## Pseudoalteromonas sp. 13-15 proteins after infection with siphophage PSA-HS2 versus uninfected cells, at time zero

Pseudoalteromonas sp. 13-15 was infected with PSA-HS2, a siphovirus with predicted lysogeny genes, at a multiplicity of about five. Uninfected cultures were handled in parallel. Samples were taken when the culture was diluted, 15 minutes after phage addition, and the phage's latent period is about 60 minutes.

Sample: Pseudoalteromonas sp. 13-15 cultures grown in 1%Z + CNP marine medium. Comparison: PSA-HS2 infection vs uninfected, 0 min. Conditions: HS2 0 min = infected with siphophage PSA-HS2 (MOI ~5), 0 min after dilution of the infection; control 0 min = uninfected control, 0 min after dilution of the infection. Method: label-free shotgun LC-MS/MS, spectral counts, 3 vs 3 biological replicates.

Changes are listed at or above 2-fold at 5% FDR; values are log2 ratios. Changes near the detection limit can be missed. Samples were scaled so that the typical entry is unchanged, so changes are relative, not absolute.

Of 2260 proteins compared, 1 was higher and none lower in “HS2 0 min” than in “control 0 min”.

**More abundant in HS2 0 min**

| gene or accession | protein | log2 ratio | replicates agreeing |
| --- | --- | --- | --- |
| ATS72_02605 | hypothetical protein | +1.1 | 3/3 |

One host protein passes the test: an uncharacterized protein, ATS72_02605, which is about twofold higher in infected cells.